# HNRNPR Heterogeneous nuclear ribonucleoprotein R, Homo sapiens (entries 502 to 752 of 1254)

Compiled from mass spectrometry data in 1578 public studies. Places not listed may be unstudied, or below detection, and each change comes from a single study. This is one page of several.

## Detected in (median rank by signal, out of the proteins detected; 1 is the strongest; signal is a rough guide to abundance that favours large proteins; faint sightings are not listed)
valve interstitial cells	rank 550 of 7600 (1 study)
DKFZ-BT66 cells	rank 480 of 5700 (1 study)
differentiated neural progenitor cells	rank 490 of 5900 (1 study)
dorsal subventricular zone	rank 180 of 770 (1 study)
intrahepatic cholangiocarcinoma cell lines	rank 330 of 2700 (1 study)
MV4-11 cells	rank 510 of 6300 (6 studies, 150 to 2600)
THP-1 cells	rank 430 of 4400 (20 studies, middle half 290 to 540)
Capan-2 cells	rank 320 of 2400 (3 studies, 240 to 460)
cytotrophoblast progenitor cells	rank 350 of 2900 (1 study)
MNT-1 cells	rank 490 of 5800 (2 studies, 310 to 670)
OE19 cells	rank 370 of 3200 (1 study)
aortic smooth muscle cells	rank 470 of 5300 (1 study)
HEL cells	rank 480 of 5500 (1 study)
pancreas	rank 390 of 3600 (6 studies, 220 to 660)
spinal cord	rank 190 of 820 (1 study)
cardiac microtissue	rank 380 of 3300 (1 study)
UPMM3 cells	rank 370 of 3200 (1 study)
A549-ACE2 cells (Homo sapiens with Severe acute respiratory syndrome-related coronavirus)	rank 500 of 5700 (1 study)
tonsil	rank 400 of 3600 (2 studies, 380 to 410)
glomeruli	rank 260 of 1600 (3 studies, 240 to 1100)
VM-Cub-1 cells	rank 320 of 2400 (1 study)
bone marrow mesenchymal stromal cells	rank 460 of 4800 (2 studies, 430 to 490)
skin-derived mast cells	rank 430 of 4100 (1 study)
Huh7 cells (Homo sapiens with SARS coronavirus)	rank 540 of 6500 (1 study)
OV81.2 cells	rank 570 of 7200 (1 study)
HGEK-16 gingival keratinocytes (Homo sapiens with Aggregatibacter aphrophilus with Aggregatibacter actinomycetemcomitans)	rank 380 of 3300 (1 study)
lymph node	rank 300 of 2000 (1 study)
A-498 cells	rank 490 of 5300 (2 studies, 410 to 570)
IGROV1 cells	rank 480 of 5200 (1 study)
low-grade serous ovarian carcinoma cell lines	rank 500 of 5500 (1 study)
pelvis	rank 500 of 5400 (1 study)
SUIT-2 cells	rank 330 of 2300 (2 studies, 310 to 340)
internal thoracic artery endothelial cells	rank 370 of 3000 (1 study)
KGN cells	rank 440 of 4100 (3 studies, 410 to 760)
HCA2 fibroblasts	rank 300 of 2000 (1 study)
SW1710 cells	rank 350 of 2500 (1 study)
kidney endothelial cells	rank 640 of 8500 (1 study)
monocytes (Homo sapiens with Zika virus)	rank 370 of 2800 (1 study)
trophectoderm stem cells	rank 380 of 3000 (1 study)
cerebellum	rank 430 of 3700 (5 studies, 200 to 1700)
143B cells	rank 470 of 4500 (1 study)
ovarian clear cell carcinoma cells	rank 550 of 6100 (1 study)
monocyte-derived mature dendritic cells	rank 440 of 3900 (1 study)
NUGC cells	rank 330 of 2200 (1 study)
lymphoblastoid cells	rank 420 of 3600 (2 studies, 350 to 500)
meibomian gland carcinoma cells	rank 440 of 3800 (1 study)
colon mucosa	rank 430 of 3700 (4 studies, 330 to 580)
lung endothelial cells	rank 660 of 8500 (1 study)
Caki-1 cells	rank 340 of 2200 (3 studies, 320 to 500)
synovial membrane	rank 600 of 7000 (1 study)
HGEK-16 gingival keratinocytes (Homo sapiens with Aggregatibacter aphrophilus)	rank 410 of 3300 (1 study)
kidney tubular epithelial cells	rank 690 of 9200 (1 study)
head and neck squamous cell carcinoma tumor	rank 690 of 9200 (1 study)
placenta	rank 330 of 2100 (2 studies, 320 to 330)
glioblastoma	rank 420 of 3400 (8 studies, middle half 240 to 760)
iPSC-derived retinal pigment epithelium	rank 630 of 7600 (1 study)
NCI-H1975 cells	rank 540 of 5500 (2 studies, 510 to 570)
Huh1 cells	rank 550 of 5900 (2 studies, 440 to 670)
SK-MEL-147 cells	rank 650 of 8000 (1 study)
colon goblet cells	rank 600 of 6800 (1 study)
SGBS preadipocytes	rank 370 of 2600 (1 study)
oral squamous cell carcinoma	rank 490 of 4600 (1 study)
mature monocyte-derived dendritic cells	rank 450 of 3800 (1 study)
H1299 cells	rank 630 of 7300 (3 studies, 320 to 780)
mesangial cells	rank 610 of 6800 (1 study)
HaCaT cells	rank 350 of 2300 (10 studies, middle half 180 to 510)
OVSAHO cells	rank 520 of 5000 (1 study)
NCI-H929 cells	rank 680 of 8500 (1 study)
NCI-H1650 cells	rank 430 of 3300 (1 study)
skeletal muscle organoids	rank 220 of 920 (1 study)
liver endothelial cells	rank 680 of 8400 (1 study)
thoracic aorta	rank 620 of 6800 (1 study)
dermal microvascular endothelial cells	rank 610 of 6700 (2 studies, 500 to 720)
cardiac endothelial cells	rank 690 of 8400 (1 study)
mature monocyte-derived dendritic cells (Homo sapiens with human herpesvirus 2)	rank 460 of 3800 (1 study)
MO3.13 cells	rank 320 of 1800 (4 studies, 130 to 540)
U-87 MG cells	rank 540 of 5200 (4 studies, 150 to 1200)
gastric tumor stroma	rank 300 of 1500 (1 study)
cerebellar cortex	rank 260 of 1100 (2 studies, 140 to 370)
pancreatic tumor	rank 540 of 5100 (4 studies, 220 to 710)
SK-N-BE(2)-C cells	rank 520 of 4700 (1 study)
bladder cancer cell lines	rank 530 of 4900 (1 study)
monocytes	rank 410 of 2900 (4 studies, 370 to 560)
breast lobules	rank 230 of 900 (1 study)
ECRF24 cells	rank 440 of 3300 (1 study)
bone marrow leukemic blasts	rank 360 of 2200 (1 study)
epidermal keratinocytes	rank 420 of 2900 (3 studies, 170 to 790)
melanoma	rank 670 of 7300 (3 studies, 360 to 1400)
middle temporal gyrus	rank 440 of 3200 (1 study)
SCaBER cells	rank 570 of 5400 (1 study)
hCMEC/D3 cells	rank 580 of 5500 (2 studies)
alveoli	rank 290 of 1400 (1 study)
decidua	rank 340 of 1900 (1 study)
breast	rank 370 of 2300 (6 studies, 210 to 470)
endothelial colony forming cells	rank 720 of 8300 (1 study)
intracellular in epithelial cells (Pseudomonas aeruginosa with Homo sapiens)	rank 510 of 4200 (1 study)
adrenal medulla	rank 390 of 2400 (1 study)
glomerulus	rank 340 of 1800 (4 studies, 300 to 450)
microglia	rank 680 of 7200 (1 study)
786-O cells	rank 350 of 1900 (2 studies)
SK-BR-3 cells	rank 600 of 5600 (3 studies, 570 to 610)
esophageal epithelium	rank 400 of 2500 (1 study)
giant cell tumor of bone cells	rank 670 of 7000 (1 study)
ES-2 cells	rank 560 of 4800 (1 study)
KURAMOCHI cells	rank 570 of 5100 (1 study)
pancreatic tumor epithelium	rank 450 of 3200 (1 study)
intestinal epithelial cell monolayers	rank 600 of 5500 (1 study)
colorectal adenoma	rank 580 of 5200 (2 studies, 200 to 970)
NCI-H838 cells	rank 460 of 3100 (1 study)
CHME3 cells	rank 500 of 3800 (1 study)
OE33 cells	rank 550 of 4600 (2 studies, 420 to 690)
kidney tubules	rank 580 of 5000 (1 study)
CHP-212 cells	rank 360 of 1900 (1 study)
NT2-D1 cells	rank 570 of 4800 (1 study)
NCI-H2030 cells	rank 660 of 6500 (2 studies, 630 to 690)
urinary bladder	rank 460 of 3100 (2 studies, 290 to 620)
monocyte-derived dendritic cells	rank 380 of 2100 (1 study)
kidney cortex	rank 460 of 3100 (3 studies, 320 to 840)
sensorimotor cortex	rank 470 of 3200 (1 study)
Huh7 cells (Homo sapiens with MERS coronavirus)	rank 690 of 6900 (1 study)
SQ20B cells	rank 470 of 3200 (1 study)
HEK293A cells	rank 560 of 4400 (1 study)
THP-1 macrophages	rank 530 of 4000 (10 studies, middle half 400 to 700)
MUTZ-3 cells	rank 550 of 4200 (1 study)
colon	rank 570 of 4300 (9 studies, middle half 330 to 670)
HPAC cells	rank 420 of 2400 (3 studies, 160 to 430)
JSQ-3 cells	rank 500 of 3300 (1 study)
limbal epithelial stem cells	rank 560 of 4100 (1 study)
monocyte-derived mature dendritic cells (Homo sapiens with Human alphaherpesvirus 2)	rank 550 of 3900 (1 study)
blood outgrowth endothelial cells	rank 800 of 8300 (1 study)
blastocyst	rank 670 of 5800 (1 study)
stem cell-derived cardiomyocyte aggregates	rank 550 of 4000 (1 study)
HT-1080 cells	rank 630 of 5000 (5 studies, 200 to 750)
UMRC-2 cells	rank 430 of 2400 (1 study)
vertebra	rank 670 of 5700 (1 study)
ileal surface epithelium	rank 290 of 1100 (1 study)
bone marrow mesenchymal progenitor cells	rank 520 of 3500 (1 study)
dermal lymphatic endothelial cells	rank 600 of 4600 (1 study)
HLE-B3 cells	rank 610 of 4600 (1 study)
hepatic stellate cells	rank 710 of 6400 (1 study)
NCI-H292 cells	rank 400 of 2000 (1 study)
HFF-1 cells	rank 610 of 4700 (4 studies, 250 to 1200)
skin	rank 440 of 2400 (14 studies, middle half 400 to 600)
iPSC-derived macrophages	rank 600 of 4500 (4 studies, 180 to 1700)
premotor cortex	rank 550 of 3700 (1 study)
HBLAK cells	rank 440 of 2400 (1 study)
RCC4 cells	rank 720 of 6300 (1 study)
fibroblastic foci	rank 400 of 2000 (2 studies, 390 to 420)
bile duct	rank 480 of 2800 (2 studies, 280 to 670)
MDA-MB-231-LM2 cells	rank 680 of 5600 (1 study)
differentiated neurons	rank 520 of 3200 (1 study)
ACHN cells	rank 540 of 3400 (1 study)
SK-MEL-239 cells	rank 630 of 4700 (1 study)
medulla-derived Silk-Ovarioids	rank 220 of 580 (1 study)
bone marrow mesenchymal stem cells	rank 690 of 5500 (2 studies, 490 to 880)
epidermis of skin equivalent	rank 560 of 3700 (1 study)
lung	rank 520 of 3100 (9 studies, middle half 430 to 730)
CFPAC-1 cells	rank 440 of 2200 (2 studies, 420 to 450)
GSC456 glioblastoma stem cells	rank 780 of 7000 (1 study)
ChiPS4 cells	rank 580 of 3900 (1 study)
3D bone model	rank 540 of 3300 (1 study)
HPAF-II cells	rank 490 of 2700 (3 studies, 320 to 500)
KM12L4a cells	rank 710 of 5600 (1 study)
intestinal organoid monolayers (Homo sapiens with microbial community)	rank 760 of 6300 (1 study)
HPDE cells	rank 480 of 2500 (1 study)
mesenchymal stem cells	rank 670 of 4800 (4 studies, 500 to 870)
DAOY cells	rank 750 of 5900 (2 studies, 540 to 950)
meningioma	rank 390 of 1600 (2 studies, 190 to 590)
MRC-5 cells	rank 580 of 3500 (3 studies, 320 to 610)
RPTEC/TERT1 cells	rank 560 of 3300 (2 studies, 470 to 650)
adipose tissue mast cells	rank 530 of 3000 (1 study)
dermal fibroblasts	rank 720 of 5300 (10 studies, middle half 450 to 1000)
CaOV3 cells	rank 700 of 5000 (1 study)
skin mast cells	rank 530 of 2900 (1 study)
Hs 766T cells	rank 480 of 2400 (2 studies, 470 to 500)
CD8+ T cells	rank 480 of 2400 (4 studies, 220 to 760)
H1975 cells	rank 540 of 3000 (1 study)
thyroid	rank 440 of 1900 (3 studies, 410 to 730)
kidney	rank 540 of 3000 (7 studies, 260 to 1200)
Caki-2 cells	rank 570 of 3300 (1 study)
UPMD2 cells	rank 560 of 3200 (1 study)
mitral valve	rank 540 of 3000 (1 study)
white matter	rank 510 of 2600 (5 studies, 420 to 880)
LX-2 cells	rank 870 of 7300 (2 studies, 750 to 1000)
nasal mucosa	rank 500 of 2400 (2 studies, 420 to 590)
H226 cells	rank 580 of 3100 (1 study)
neuroepithelial stem cells	rank 590 of 3200 (1 study)
muscle-tendon tissue	rank 570 of 3000 (1 study)
dermis	rank 500 of 2300 (3 studies, 420 to 610)
liver	rank 710 of 4700 (21 studies, middle half 520 to 800)
tubulointerstitium	rank 370 of 1300 (1 study)
occipital cortex	rank 650 of 3800 (1 study)
H1944 cells	rank 540 of 2700 (1 study)
kidney stone	rank 210 of 400 (1 study)
IMR-90 cells	rank 930 of 7500 (1 study)
aortic endothelial cells	rank 850 of 6100 (2 studies, 600 to 1100)
distal colon	rank 440 of 1600 (1 study)
bronchial epithelial cells (Homo sapiens with Severe acute respiratory syndrome coronavirus 2)	rank 810 of 5400 (1 study)
cerebral cortex	rank 750 of 4600 (6 studies, 88 to 1400)
iPSC-derived midbrain dopaminergic neurons	rank 910 of 6800 (2 studies, 700 to 1100)
pancreatic cancer cell lines	rank 660 of 3500 (1 study)
ABC-1 cells	rank 640 of 3300 (1 study)
dental pulp	rank 330 of 870 (1 study)
PL45 cells	rank 550 of 2500 (1 study)
air-liquid interface bronchial epithelial cultures (Homo sapiens with Rhinovirus C)	rank 490 of 1900 (1 study)
tumor-associated macrophages	rank 760 of 4700 (2 studies, 290 to 1200)
keratinocytes	rank 710 of 4100 (6 studies, 560 to 1500)
cortex-derived Silk-Ovarioids	rank 270 of 580 (1 study)
bronchial epithelial cells (Homo sapiens with Severe acute respiratory syndrome-related coronavirus)	rank 830 of 5400 (1 study)
NIH:OVCAR-3 cells	rank 790 of 4900 (1 study)
BE(2)-C cells	rank 830 of 5400 (2 studies, 130 to 1500)
BT-20 cells	rank 880 of 6000 (2 studies, 180 to 1600)
testicular peritubular cells	rank 570 of 2600 (2 studies, 460 to 690)
melanoma tumor	rank 600 of 2700 (1 study)
small intestine epithelium	rank 340 of 890 (1 study)
hepatic progenitor cells	rank 660 of 3400 (1 study)
esophagus	rank 600 of 2800 (6 studies, 140 to 1000)
H1688 cells	rank 530 of 2200 (1 study)
circulating osteoprogenitor cells	rank 610 of 2900 (1 study)
alveolar type 2 epithelial cells	rank 580 of 2600 (1 study)
sonicate fluid	rank 600 of 2700 (1 study)
proximal colon	rank 450 of 1600 (1 study)
cardiac fibroblasts	rank 650 of 3200 (2 studies, 540 to 760)
skin organoid epidermis	rank 970 of 7100 (1 study)
OCI-AML2 cells	rank 840 of 5200 (2 studies, 180 to 1500)
BJ fibroblasts	rank 580 of 2500 (1 study)
LNCaP AI cells	rank 960 of 6700 (1 study)
92-1 cells	rank 630 of 2900 (1 study)
WI-38 cells	rank 580 of 2500 (1 study)
bronchial epithelial cells	rank 710 of 3700 (3 studies, 520 to 780)
temporal lobe	rank 720 of 3800 (1 study)
amniotic fluid cells	rank 610 of 2700 (1 study)
SCC61 cells	rank 680 of 3300 (1 study)
myoblasts (Homo sapiens with Zika virus)	rank 680 of 3300 (1 study)
macrophages	rank 710 of 3600 (2 studies, 400 to 1000)
CD4+ CAR-T cells	rank 850 of 5100 (1 study)
osteoblasts	rank 1000 of 7100 (1 study)
anus	rank 600 of 2600 (1 study)
organotypic epidermis	rank 980 of 6700 (1 study)
HCT-15 cells	rank 920 of 5900 (2 studies, 82 to 1800)
olfactory bulb	rank 670 of 3000 (2 studies, 550 to 780)
lung alveoli	rank 500 of 1700 (1 study)
dorsolateral prefrontal cortex	rank 650 of 2800 (1 study)
synovial fibroblasts	rank 780 of 4100 (2 studies, 400 to 1200)
parietal cortex	rank 750 of 3700 (1 study)
olfactory neuroepithelial cells	rank 670 of 2900 (1 study)
vertebra bone marrow	rank 910 of 5400 (1 study)
sural nerve	rank 380 of 920 (1 study)
terminal ileum	rank 490 of 1500 (1 study)
coronary artery smooth muscle cells	rank 750 of 3600 (2 studies, 710 to 800)
pelvis bone marrow	rank 930 of 5500 (1 study)